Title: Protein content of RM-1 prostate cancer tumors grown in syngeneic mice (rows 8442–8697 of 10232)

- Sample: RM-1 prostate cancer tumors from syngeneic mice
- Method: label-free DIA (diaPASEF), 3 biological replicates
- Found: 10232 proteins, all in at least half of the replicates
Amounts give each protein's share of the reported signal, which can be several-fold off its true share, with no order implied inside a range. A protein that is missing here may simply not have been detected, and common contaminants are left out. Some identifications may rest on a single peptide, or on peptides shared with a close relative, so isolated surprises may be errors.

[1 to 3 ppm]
- Abca9 ATP-binding cassette sub-family A member 9
- Abcc10 ATP-binding cassette sub-family C member 10
- Abcg1 ATP-binding cassette sub-family G member 1
- Acod1 Cis-aconitate decarboxylase
- Aff1 AF4/FMR2 family member 1
- Aldh1a7 Aldehyde dehydrogenase, cytosolic 1
- Alx1 ALX homeobox protein 1
- Anapc11 Anaphase-promoting complex subunit 11
- Apex2 DNA-(apurinic or apyrimidinic site) endonuclease 2
- Apof Apolipoprotein F
- Arhgap26 Rho GTPase-activating protein 26
- Arhgap28 Rho GTPase-activating protein 28
- Arsk Arylsulfatase K
- Art3 Ecto-ADP-ribosyltransferase 3
- Aste1 Single-strand DNA endonuclease ASTE1
- Atg4a Cysteine protease ATG4A
- Atp23 Mitochondrial inner membrane protease ATP23 homolog
- Avil Advillin
- Bcdin3d RNA 5'-monophosphate methyltransferase
- Bcl2l2 Bcl-2-like protein 2
- Bcor BCL-6 corepressor
- Brms1 Breast cancer metastasis-suppressor 1 homolog
- C2cd2 C2 domain-containing protein 2
- Camkmt Calmodulin-lysine N-methyltransferase
- Carmil2 Capping protein, Arp2/3 and myosin-I linker protein 2
- Ccdc174 Coiled-coil domain-containing protein 174
- Ccnc Cyclin-C
- Cd244 Natural killer cell receptor 2B4
- Cd37 Leukocyte antigen CD37
- Cep290 Centrosomal protein of 290 kDa
- Cep76 Centrosomal protein of 76 kDa
- Cers4 Ceramide synthase 4
- Clca3a1 Calcium-activated chloride channel regulator 3A-1
- Clec11a C-type lectin domain family 11 member A
- Clec1b C-type lectin domain family 1 member B
- Coq8a Atypical kinase COQ8A, mitochondrial
- Cpeb4 Cytoplasmic polyadenylation element-binding protein 4
- Cpt1b Carnitine O-palmitoyltransferase 1, muscle isoform
- Cpt1c Palmitoyl thioesterase CPT1C
- Crppa D-ribitol-5-phosphate cytidylyltransferase
- Cyb561 Transmembrane ascorbate-dependent reductase CYB561
- Cyb561d1 Probable transmembrane reductase CYB561D1
- Cyp27a1 Sterol 26-hydroxylase, mitochondrial
- Cyp2f2 Cytochrome P450 2F2
- Cytip Cytohesin-interacting protein
- Depdc7 DEP domain-containing protein 7
- Det1 DET1 homolog
- Dgkq Diacylglycerol kinase theta
- Dna2 DNA replication ATP-dependent helicase/nuclease DNA2
- Dnm3 Dynamin-3
- Donson Protein downstream neighbor of Son
- Dscaml1 Cell adhesion molecule DSCAML1
- Dsg2 Desmoglein-2
- Dstyk Dual serine/threonine and tyrosine protein kinase
- Eepd1 Endonuclease/exonuclease/phosphatase family domain-containing protein 1
- Efcab14 EF-hand calcium-binding domain-containing protein 14
- Efnb2 Ephrin-B2
- Egr1 Early growth response protein 1
- Ehhadh Peroxisomal bifunctional enzyme
- Emp1 Epithelial membrane protein 1
- Epsti1 Epithelial-stromal interaction protein 1
- Esco1 N-acetyltransferase ESCO1
- Esrra Steroid hormone receptor ERR1
- Eurl Protein EURL homolog
- F8 Coagulation factor VIII
- Fam118b Protein FAM118B
- Fam185a Protein FAM185A
- Fam193a Protein FAM193A
- Fam193b Protein FAM193B
- Fam222b Protein FAM222B
- Fanca Fanconi anemia group A protein homolog
- Fastkd3 FAST kinase domain-containing protein 3, mitochondrial
- Fbh1 F-box DNA helicase 1
- Fbxl3 F-box/LRR-repeat protein 3
- Fchsd1 F-BAR and double SH3 domains protein 1
- Fchsd2 F-BAR and double SH3 domains protein 2
- Fignl1 Fidgetin-like protein 1
- Fmn1 Formin-1
- Fuca2 Plasma alpha-L-fucosidase
- Gata3 Trans-acting T-cell-specific transcription factor GATA-3
- Gca Grancalcin
- Gigyf1 GRB10-interacting GYF protein 1
- Gmpr GMP reductase 1
- Gpc4 Glypican-4
- H2bc21 Histone H2B type 2-E
- Hacd1 Very-long-chain (3R)-3-hydroxyacyl-CoA dehydratase 1
- Hbegf Proheparin-binding EGF-like growth factor
- Hgf Hepatocyte growth factor
- Hoga1 4-hydroxy-2-oxoglutarate aldolase, mitochondrial
- Hps1 BLOC-3 complex member HPS1
- Ift20 Intraflagellar transport protein 20 homolog
- Ift52 Intraflagellar transport protein 52 homolog
- Ift70b Intraflagellar transport protein 70B
- Ift80 Intraflagellar transport protein 80 homolog
- Ikzf3 Zinc finger protein Aiolos
- Ikzf5 Zinc finger protein Pegasus
- Il17ra Interleukin-17 receptor A
- Il2rg Cytokine receptor common subunit gamma
- Insc Protein inscuteable homolog
- Ints6l Integrator complex subunit 6-like
- Irs1 Insulin receptor substrate 1
- Itgb3bp Centromere protein R
- Jak2 Tyrosine-protein kinase JAK2
- Jarid2 Protein Jumonji
- Kank3 KN motif and ankyrin repeat domain-containing protein 3
- Kcnj8 ATP-sensitive inward rectifier potassium channel 8
- Kdm4c Lysine-specific demethylase 4C
- Kiaa1549 UPF0606 protein KIAA1549
- Kif18b Kinesin-like protein KIF18B
- Klhl24 Kelch-like protein 24
- Klhl26 Kelch-like protein 26
- Ksr1 Kinase suppressor of Ras 1
- L3hypdh Trans-L-3-hydroxyproline dehydratase
- Lacc1 Purine nucleoside phosphorylase LACC1
- Layn Layilin
- Ldb3 LIM domain-binding protein 3
- Lifr Leukemia inhibitory factor receptor
- Llgl2 LLGL scribble cell polarity complex component 2
- Lpar1 Lysophosphatidic acid receptor 1
- Lpar6 Lysophosphatidic acid receptor 6
- Lrp11 Low-density lipoprotein receptor-related protein 11
- Lrp8 Low-density lipoprotein receptor-related protein 8
- Ly9 T-lymphocyte surface antigen Ly-9
- Magi3 Membrane-associated guanylate kinase, WW and PDZ domain-containing protein 3
- Mblac1 Metallo-beta-lactamase domain-containing protein 1
- Mdfic MyoD family inhibitor domain-containing protein
- Meis3 Homeobox protein Meis3
- Mettl18 Histidine protein methyltransferase 1 homolog
- Mfsd12 Major facilitator superfamily domain-containing protein 12
- Mfsd14b Hippocampus abundant transcript-like protein 1
- Mid1ip1 Mid1-interacting protein 1
- Mif4gd MIF4G domain-containing protein
- Mllt10 Protein AF-10
- Mplkip M-phase-specific PLK1-interacting protein
- Mpv17l2 Mpv17-like protein 2
- Mrm2 rRNA methyltransferase 2, mitochondrial
- Mst1 Hepatocyte growth factor-like protein
- Mtf1 Metal regulatory transcription factor 1
- Mtfr2 Mitochondrial fission regulator 2
- Mtnap1 Mitochondrial nucleoid-associated protein 1
- Mtrf1 Peptide chain release factor 1, mitochondrial
- N4bp3 NEDD4-binding protein 3
- Nat9 Alpha/beta-tubulin-N-acetyltransferase 9
- Ncoa7 Nuclear receptor coactivator 7
- Ndst2 Bifunctional heparan sulfate N-deacetylase/N-sulfotransferase 2
- Nebl LIM zinc-binding domain-containing Nebulette
- Nek4 Serine/threonine-protein kinase Nek4
- Nfatc2ip NFATC2-interacting protein
- Nfkbil1 NF-kappa-B inhibitor-like protein 1
- Nfya Nuclear transcription factor Y subunit alpha
- Nr4a3 Nuclear receptor subfamily 4 group A member 3
- Nus1 Dehydrodolichyl diphosphate synthase complex subunit Nus1
- Pcdh19 Protocadherin-19
- Pcgf1 Polycomb group RING finger protein 1
- Pctp Phosphatidylcholine transfer protein
- Pde4c 3',5'-cyclic-AMP phosphodiesterase 4C
- Pde7a High affinity 3',5'-cyclic-AMP phosphodiesterase 7A
- Pex39 Peroxisomal biogenesis factor 39
- Phc1 Polyhomeotic-like protein 1
- Phf19 PHD finger protein 19
- Pias3 E3 SUMO-protein ligase PIAS3
- Pknox1 Homeobox protein PKNOX1
- Plaat3 Phospholipase A and acyltransferase 3
- Polg2 DNA polymerase subunit gamma-2
- Polm DNA-directed DNA/RNA polymerase mu
- Ppp1r3a Protein phosphatase 1 regulatory subunit 3A
- Prelid3b PRELI domain containing protein 3B
- Prickle2 Prickle-like protein 2
- Prnd Prion-like protein doppel
- Prr3 Proline-rich protein 3
- Psd3 PH and SEC7 domain-containing protein 3
- Psd4 PH and SEC7 domain-containing protein 4
- Ptafr Platelet-activating factor receptor
- Ptov1 Prostate tumor-overexpressed gene 1 protein homolog
- Pxylp1 2-phosphoxylose phosphatase 1
- Q8VCE4 Uncharacterized protein C9orf40 homolog
- Q91WE4 UPF0729 protein C18orf32 homolog
- Q99KU6 Bombesin receptor-activated protein C6orf89 homolog
- Q9D9H8 Mitochondrial protein C2orf69 homolog
- Rad51b DNA repair protein RAD51 homolog 2
- Rad9a Cell cycle checkpoint control protein RAD9A
- Rap1gap2 Rap1 GTPase-activating protein 2
- Rapgef4 Rap guanine nucleotide exchange factor 4
- Rasal3 RAS protein activator like-3
- Rassf5 Ras association domain-containing protein 5
- Rassf8 Ras association domain-containing protein 8
- Rbis Ribosomal biogenesis factor
- Recql4 ATP-dependent DNA helicase Q4
- Recql5 ATP-dependent DNA helicase Q5
- Resf1 Retroelement silencing factor 1
- Retreg1 Reticulophagy regulator 1
- Rgs14 Regulator of G-protein signaling 14
- Rnf141 RING finger protein 141
- Rpusd3 Mitochondrial mRNA pseudouridine synthase Rpusd3
- Rybp RING1 and YY1-binding protein
- Samtor S-adenosylmethionine sensor upstream of mTORC1
- Scara3 Scavenger receptor class A member 3
- Scoc Short coiled-coil protein
- Sdhaf4 Succinate dehydrogenase assembly factor 4, mitochondrial
- Sema6d Semaphorin-6D
- Serac1 Protein SERAC1
- Sesn3 Sestrin-3
- Setd5 Histone-lysine N-methyltransferase SETD5
- Sgcd Delta-sarcoglycan
- Sgo1 Shugoshin 1
- Sh2b3 SH2B adapter protein 3
- Sh2d5 SH2 domain-containing protein 5
- Slc22a23 Solute carrier family 22 member 23
- Slc36a4 Neutral amino acid uniporter 4
- Slc41a1 Solute carrier family 41 member 1
- Snapc1 snRNA-activating protein complex subunit 1
- Snapc4 snRNA-activating protein complex subunit 4
- Snrnp48 U11/U12 small nuclear ribonucleoprotein 48 kDa protein
- Sox9 Transcription factor SOX-9
- Sp2 Transcription factor Sp2
- Spint1 Kunitz-type protease inhibitor 1
- Spop Speckle-type POZ protein
- Stap1 Signal-transducing adaptor protein 1
- Stk17b Serine/threonine-protein kinase 17B
- Susd2 Sushi domain-containing protein 2
- Tbx3 T-box transcription factor TBX3
- Tcf3 Transcription factor E2-alpha
- Tenm4 Teneurin-4
- Tgfb1i1 Transforming growth factor beta-1-induced transcript 1 protein
- Ticam1 TIR domain-containing adapter molecule 1
- Tlr5 Toll-like receptor 5
- Tma7 Translation machinery-associated protein 7
- Tmem132a Transmembrane protein 132A
- Tmem164 Transmembrane protein 164
- Tmem86a Lysoplasmalogenase TMEM86A
- Tmprss7 Transmembrane protease serine 7
- Tnfaip1 BTB/POZ domain-containing adapter for CUL3-mediated RhoA degradation protein 2
- Tnks2 Poly [ADP-ribose] polymerase tankyrase-2
- Trappc6a Trafficking protein particle complex subunit 6A
- Trerf1 Transcriptional-regulating factor 1
- Tspan13 Tetraspanin-13
- Tspyl1 Testis-specific Y-encoded-like protein 1
- Tstd2 Thiosulfate sulfurtransferase/rhodanese-like domain-containing protein 2
- Ttc38 Tetratricopeptide repeat protein 38
- Ttc39c Tetratricopeptide repeat protein 39C
- Twist1 Twist-related protein 1
- Ube3d E3 ubiquitin-protein ligase E3D
- Ulk3 Serine/threonine-protein kinase ULK3
- Wasf1 Actin-binding protein WASF1
- Wdr19 WD repeat-containing protein 19
- Zbtb43 Zinc finger and BTB domain-containing protein 43
- Zc2hc1a Zinc finger C2HC domain-containing protein 1A
- Zdhhc12 Palmitoyltransferase ZDHHC12
- Zdhhc16 Palmitoyltransferase ZDHHC16
- Zdhhc18 Palmitoyltransferase ZDHHC18
- Zfand2b AN1-type zinc finger protein 2B
- Zfp41 Zinc finger protein 41
- Zfp90 Zinc finger protein 90
- Zic1/Zic3/Zic5 Zinc finger protein ZIC 1
- Znf574 Zinc finger protein 574
- Zrsr2-ps1 U2 small nuclear ribonucleoprotein auxiliary factor 35 kDa subunit-related protein 2-like